ATP synthase F(1) complex subunit alpha, mitochondrial (ATP5F1A), Bos taurus

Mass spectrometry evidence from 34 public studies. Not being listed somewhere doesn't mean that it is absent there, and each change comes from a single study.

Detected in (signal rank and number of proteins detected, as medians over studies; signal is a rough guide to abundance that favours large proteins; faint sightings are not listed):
- kidney  no. 3 of 5200 (1 study)
- arcuate nucleus  no. 27 of 4300 (1 study)
- 4-6 cell embryo  no. 18 of 1600 (1 study)
- embryo  no. 19 of 1700 (1 study)
- 8-12 cell embryo  no. 19 of 1600 (1 study)
- blastocyst  no. 22 of 2200 (2 studies, 18 to 27)
- sperm  no. 26 of 1700 (3 studies, 13 to 33)
- cumulus cells  no. 35 of 2100 (1 study)
- MDBK cells  no. 43 of 3100 (1 study)
- anterior pituitary  no. 48 of 3800 (1 study)
- MDBK cells (Bos taurus with Caprine alphaherpesvirus 1)  no. 44 of 3100 (1 study)
- cerebral cortex  no. 28 of 1200 (1 study)
- myoblasts  no. 60 of 4800 (1 study)
- corpus luteum  no. 39 of 1700 (1 study)
- testis  no. 85 of 4400 (1 study)
- endometrial epithelial cells  no. 53 of 1700 (1 study)
- granulosa cells  no. 87 of 4100 (1 study)
- rumen epithelium  no. 77 of 3000 (1 study)
- oocytes  no. 42 of 700 (2 studies, 39 to 44)
- longissimus thoracis muscle  no. 48 of 600 (1 study)
- milk somatic cells  no. 110 of 1500 (1 study)
- skeletal muscle  no. 73 of 580 (2 studies, 72 to 74)
- Brie cheese (microbial community with Bos taurus)  no. 380 of 1400 (1 study)
- submandibular gland  no. 580 of 3100 (1 study)
- milk  no. 220 of 410 (1 study)
- milk (Bos mutus with Bos taurus)  no. 260 of 410 (1 study)

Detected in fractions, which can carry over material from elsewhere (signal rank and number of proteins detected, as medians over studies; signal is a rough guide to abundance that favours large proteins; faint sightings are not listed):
- heart, mitochondria  no. 3 of 3500 (1 study)
- retinal rod outer segment discs, membranes  no. 9 of 380 (1 study)
- liver, membranes  no. 18 of 1000 (1 study)
- rod outer segments, membranes  no. 31 of 2900 (1 study)
- endometrium, decellularized extracellular matrix  no. 120 of 1900 (1 study)
- oviduct, decellularized extracellular matrix  no. 140 of 2500 (1 study)
- bone, guanidine HCl extract  no. 78 of 620 (1 study)
- ovarian medulla, decellularized extracellular matrix  no. 160 of 2200 (1 study)
- ovarian cortex, decellularized extracellular matrix  no. 170 of 1900 (1 study)
- lens cortex, insoluble fraction  no. 190 of 1200 (1 study)

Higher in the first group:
- primary bovine myoblast lines derived from skeletal muscle and expanded in culture | conventional differentiation medium vs undifferentiated myoblasts in myoblast medium | 1.5-fold (n=2)